eng1, Primary septum glucan endo-1,3-beta-D-glucosidase in Schizosaccharomyces pombe [Q9UT45]

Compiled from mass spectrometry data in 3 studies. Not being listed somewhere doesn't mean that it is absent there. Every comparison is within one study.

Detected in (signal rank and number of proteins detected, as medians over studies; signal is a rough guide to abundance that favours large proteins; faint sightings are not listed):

  cultured cells  #1500 of 3000 (2 studies, 1400 to 1600)

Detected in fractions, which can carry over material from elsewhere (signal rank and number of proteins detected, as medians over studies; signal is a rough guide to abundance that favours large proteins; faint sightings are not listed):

  cultured cells, culture medium  #32 of 2800 (1 study)

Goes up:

  fission yeast p41-nmt1:slp1 cells grown in EMM; thiamine (3 h, slp1 repression) vs no thiamine (3 h): 2.9x (n=4)
  fission yeast p41-nmt1:slp1 cells grown in EMM; thiamine (4 h, slp1 repression) vs 0 h: 3x (n=4)
  fission yeast p41-nmt1:slp1 cells grown in EMM; thiamine (5 h, slp1 repression) vs 0 h: 3x (n=4)
  fission yeast p41-nmt1:slp1 cells grown in EMM; thiamine (6 h, slp1 repression) vs 0 h: 2.6x (n=4)
  culture medium of Schizosaccharomyces pombe cells grown in defined synthetic medium for 12 h; phosphate starvation for 12 h vs phosphate-replete medium: 3.8x (n=3)